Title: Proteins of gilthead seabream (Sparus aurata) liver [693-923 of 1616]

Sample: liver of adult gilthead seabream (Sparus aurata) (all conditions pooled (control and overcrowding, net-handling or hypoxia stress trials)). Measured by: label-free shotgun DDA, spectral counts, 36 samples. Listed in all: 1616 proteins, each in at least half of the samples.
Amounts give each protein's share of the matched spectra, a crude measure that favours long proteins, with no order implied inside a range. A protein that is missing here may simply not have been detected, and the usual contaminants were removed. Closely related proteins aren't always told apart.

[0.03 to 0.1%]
Symbol	Name
A0A671WEL6	Un-named hu7910
A0A671WYI9	Caldesmon 1b
A0A671X2Q7	C1q domain-containing protein
ACADS	Short-chain specific acyl-CoA dehydrogenase, mitochondrial
AFMID	Kynurenine formamidase
AGPAT3	1-acylglycerol-3-phosphate O-acyltransferase 3
AHCYL2	Adenosylhomocysteinase like 2
AHNAK	AHNAK nucleoprotein
AIMP1	Aminoacyl tRNA synthetase complex interacting multifunctional protein 1a
aldh9a1b	Aldehyde dehydrogenase 9 family, member A1b
ALDOA	Fructose-bisphosphate aldolase
ANXA11	Annexin
ANXA6	Annexin
AOC3	Amine oxidase
ARFGAP3	ADP-ribosylation factor GTPase-activating protein 3
ASMTL	Acetylserotonin O-methyltransferase-like
ATP1B1	Sodium/potassium-transporting ATPase subunit beta
BDH2	Dehydrogenase/reductase SDR family member 6
BLTP3B	Bridge-like lipid transfer protein family member 3B
BPNT1	3'(2'),5'-bisphosphate nucleotidase 1
CCT6B	Chaperonin containing TCP1, subunit 6A (zeta 1)
CCT7	T-complex protein 1 subunit eta
CFL2	Cofilin 2 (muscle)
COL1A1	Collagen, type I, alpha 1b
col1a1a	Collagen, type I, alpha 1a
CTSL	Cathepsin L
Cyc1	Cytochrome c1, heme protein, mitochondrial
DDC	Aromatic-L-amino-acid decarboxylase
DENR	Density-regulated protein
EHD3	EH-domain containing 3
EIF2S2	Eukaryotic translation initiation factor 2 subunit 2
EIF3D	Eukaryotic translation initiation factor 3 subunit D
eno1b	phosphopyruvate hydratase
FBN1	Fibrillin-1
fkbp1aa	peptidylprolyl isomerase
G3BP2	G3BP stress granule assembly factor 2b
GGCX	Vitamin K-dependent gamma-carboxylase
GMPPB	mannose-1-phosphate guanylyltransferase
GPX1	Glutathione peroxidase 1-like
HNRNPK	Heterogeneous nuclear ribonucleoprotein K
HYI	Putative hydroxypyruvate isomerase
IMPDH2	Inosine-5'-monophosphate dehydrogenase
itih3b.2	Inter-alpha-trypsin inhibitor heavy chain 3b, tandem duplicate 2
KYNU	Kynureninase
LOC115566652	trypsin
LOC115570712	Ependymin-like 1
LOC115576375	Ubiquinol-cytochrome c reductase core protein 2a
LOC115579752	Large ribosomal subunit protein P2
LOC115580858	Trans-1,2-dihydrobenzene-1,2-diol dehydrogenase
LOC115588969	Ependymin-1-like
LOC115592003	Cytochrome P450, family 2, subfamily N, polypeptide 13
LOC115596200	Cytochrome c oxidase subunit 7A2-like, mitochondrial
macrod2	Mono-ADP ribosylhydrolase 2
MANF	Mesencephalic astrocyte-derived neurotrophic factor
MARS1	Methionine--tRNA ligase, cytoplasmic
NDUFS1	NADH-ubiquinone oxidoreductase 75 kDa subunit, mitochondrial
NOP56	Nucleolar protein 56
PA2G4	Proliferation-associated 2G4, a
PACSIN2	Protein kinase C and casein kinase substrate in neurons 2
pafah1b1	Lissencephaly-1 homolog
PCCA	Propionyl-CoA carboxylase alpha chain, mitochondrial
pdcd4a	Programmed cell death protein 4
PGM2	Phosphoglucomutase 2
PGM3	Phosphoacetylglucosamine mutase
PGRMC1	Membrane-associated progesterone receptor component 1
PLXNB2	Plexin b2a, tandem duplicate 1
PODN	Podocan
PSMD11	Proteasome 26S subunit, non-ATPase 11b
PSMD3	26S proteasome non-ATPase regulatory subunit 3
PSMD4	26S proteasome non-ATPase regulatory subunit 4
PSMD6	26S proteasome non-ATPase regulatory subunit 6
RAB10	small monomeric GTPase
RPL11	Large ribosomal subunit protein uL5
RPL13A	Large ribosomal subunit protein uL13
RPL22	Large ribosomal subunit protein eL22
RPL28	Large ribosomal subunit protein eL28
RPL36	60S ribosomal protein L36
RPL9	Large ribosomal subunit protein uL6
sar1b	small monomeric GTPase
SDHA	Succinate dehydrogenase [ubiquinone] flavoprotein subunit, mitochondrial
selenoj	Selenoprotein J
si:ch211-161h7.8	Thiosulfate:glutathione sulfurtransferase-like
si:dkey-4e7.3	Si:dkey-4e7.3
SLC25A20	Mitochondrial carnitine/acylcarnitine carrier protein
SLC25A3	Solute carrier family 25 member 3
TMEM214	Transmembrane protein 214
TUBA4A	Tubulin alpha chain
TWF1	Twinfilin-1
ube2l3b	E2 ubiquitin-conjugating enzyme
UQCRC1	Mitochondrial-processing peptidase subunit beta
UQCRC2	Ubiquinol-cytochrome c reductase core protein 2b
UROD	Uroporphyrinogen decarboxylase
WARS1	Tryptophan--tRNA ligase, cytoplasmic
zgc:136439	Zgc:136439
zgc:152951	Zgc:152951

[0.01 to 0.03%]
Gene	Protein name
A0A671THL7	Ig-like domain-containing protein
A0A671U3L3	Carboxylesterase type B domain-containing protein
A0A671VP38	Sushi domain-containing protein
A0A671WL38	AB hydrolase-1 domain-containing protein
ABCF1	ATP-binding cassette sub-family F member 1
ACAA2	Acetyl-CoA acyltransferase 2
ACAD9	Complex I assembly factor ACAD9, mitochondrial
ACTR2	Actin-related protein 2
ALDOC	Fructose-bisphosphate aldolase
APOB	Apolipoprotein B
ASPG	asparaginase
ATP5L	ATP synthase subunit g
atp6v1ba	Vacuolar proton pump subunit B
BSG	Basigin
camk2d1	calcium/calmodulin-dependent protein kinase
CAVIN1	Caveolae associated protein 1b
CCDC47	PAT complex subunit CCDC47
Cox4b	Cytochrome c oxidase subunit 4
COX5b1	Cytochrome c oxidase subunit 5B, mitochondrial
COX6c1	Cytochrome c oxidase subunit 6C
DDX39A	RNA helicase
DNAJB11	DnaJ homolog subfamily B member 11
EPDR1	Mammalian ependymin-related protein 1
FARSA	Phenylalanine--tRNA ligase alpha subunit
FBL	rRNA 2'-O-methyltransferase fibrillarin
FKBP3	peptidylprolyl isomerase
GALM	Aldose 1-epimerase
GMPR2	GMP reductase
GNAI2	Guanine nucleotide-binding protein G(i) subunit alpha-2
GST3	Glutathione S-transferase
GSTO1	Glutathione S-transferase omega
H2AZ2	Histone H2A
HAGH	Hydroxyacylglutathione hydrolase, mitochondrial
hcls1	Hematopoietic cell-specific Lyn substrate 1
HDGF	Heparin binding growth factor
hibadha	3-hydroxyisobutyrate dehydrogenase
HNRNPA0	Heteroous nuclear ribonucleoprotein A0
HNRNPAB	Heterogeneous nuclear ribonucleoprotein A/B
HNRNPL	Heterogeneous nuclear ribonucleoprotein L
HNRNPU	Heterogeneous nuclear ribonucleoprotein U
HNRNPUL1	Heteroous nuclear ribonucleoprotein U like 1
hsd17b12b	Hydroxysteroid (17-beta) dehydrogenase 12b
ILVBL	2-hydroxyacyl-CoA lyase 2
ITIH2	Inter-alpha-trypsin inhibitor heavy chain 2
KYAT1	Kynurenine--oxoglutarate transaminase 3
KYAT3	Kynurenine--oxoglutarate transaminase 3
LCP1	Lymphocyte cytosolic protein 1 (L-plastin)
LDHA	L-lactate dehydrogenase
LGMN	Legumain
LIPA	Lipase
LOC115566878	VIT domain-containing protein
LOC115568597	Alpha-2-macroglobulin domain-containing protein
LOC115570925	Sulfotransferase
LOC115577330	ribose-phosphate diphosphokinase
LOC115578193	Profilin
LOC115580264	5-hydroxyisourate hydrolase
LOC115583375	Translocon-associated protein subunit alpha
LOC115583869	Bactericidal permeability-increasing protein
LOC115585903	Cytochrome P450 2F2-like
LOC115586021	Sulfurtransferase
LOC115586658	Peroxisomal succinyl-coenzyme A thioesterase-like
LOC115590847	Proproteinase E-like
LOC115593154	Protein AMBP
LOC115593622	UDP glucuronosyltransferase 5 family, polypeptide D1
LOC115594248	C3/C5 convertase
LOC115597645	Obg-like ATPase 1
LPP	LIM domain containing preferred translocation partner in lipoma
mat2al	S-adenosylmethionine synthase
mpx	Myeloid-specific peroxidase
MST1	Macrophage stimulating 1
mylk5	Myosin, light chain kinase 5
N3	Proteasome subunit beta type-4
nap1l4a	Nucleosome assembly protein 1-like 4a
NFS1	Cysteine desulfurase
NKRF	NFKB repressing factor
NOP10	H/ACA ribonucleoprotein complex subunit 3
nt5c2b	5'-nucleotidase, cytosolic IIb
OXCT2	Succinyl-CoA:3-ketoacid-coenzyme A transferase
PDLIM1	PDZ and LIM domain 1 (elfin)
PEPCK	Phosphoenolpyruvate carboxykinase
PHYH	Phytanoyl-CoA dioxygenase, peroxisomal
ppm1bb	Protein phosphatase 1B
ppp1caa	Serine/threonine-protein phosphatase
PRDX3	Thioredoxin-dependent peroxide reductase, mitochondrial
PRKAA1	5'-AMP-activated protein kinase catalytic subunit alpha-1
PRKAR2A	cAMP-dependent protein kinase type II-alpha regulatory subunit
PRODH2	Proline dehydrogenase
PSMB2	Proteasome subunit beta
PSMD12	Proteasome 26S subunit, non-ATPase 12
PSMD13	26S proteasome non-ATPase regulatory subunit 13
pyroxd2	Pyridine nucleotide-disulfide oxidoreductase domain-containing protein 2
Q9I977	Beta-globin
Q9YGX7	6-phosphofructo-2-kinase/fructose-2, 6-bisphosphatase
RAB1B	RAB1A, member RAS oncogene family a
RNLS	Renalase, FAD-dependent amine oxidase
RPL21	60S ribosomal protein L21
RPL27	60S ribosomal protein L27
RPL30	Large ribosomal subunit protein eL30
RPL5	Large ribosomal subunit protein uL18
RPLP1	Large ribosomal subunit protein P1
RPS10	Ribosomal protein S10
RPS20	Small ribosomal subunit protein uS10
RPS24	40S ribosomal protein S24
RPS25	40S ribosomal protein S25
s100u	S100 calcium binding protein U
sarnp	SAP domain containing ribonucleoprotein
scarb2a	Scavenger receptor class B, member 2a
SEC61B	SEC61 translocon subunit beta
SEPHS2	selenide, water dikinase
SET	SET nuclear proto-oncogene b
si:ch211-153b23.5	Si:ch211-153b23.5
SLC25A11	Mitochondrial 2-oxoglutarate/malate carrier protein
SNX12	Sorting nexin 12
SRP68	Signal recognition particle subunit SRP68
srprb	Signal recognition particle receptor subunit beta
SRSF3	Serine/arginine-rich splicing factor 3
SSB	Small RNA binding exonuclease protection factor La
SSR1	Translocon-associated protein subunit alpha
st13	ST13 Hsp70 interacting protein
STAT1	Signal transducer and activator of transcription
STT3A	Dolichyl-diphosphooligosaccharide--protein glycosyltransferase subunit STT3A
SULT1C4	Sulfotransferase
surf4	Surfeit locus protein 4
TAGLN	Transgelin
TMED9	Transmembrane p24 trafficking protein 9
TXNDC17	Thioredoxin domain-containing protein 17
ube2nb	Ubiquitin conjugating enzyme E2 N
UCHL5	Ubiquitin carboxyl-terminal hydrolase
UFL1	E3 UFM1-protein ligase 1
VCL	Vinculin
VDAC2	Non-selective voltage-gated ion channel VDAC2
VMO1	Vitelline membrane outer layer 1 homolog
zgc:101858	Zgc:101858
zgc:136472	Zgc:136472
zgc:153867	EF-hand domain-containing protein
zgc:162297	Zgc:162297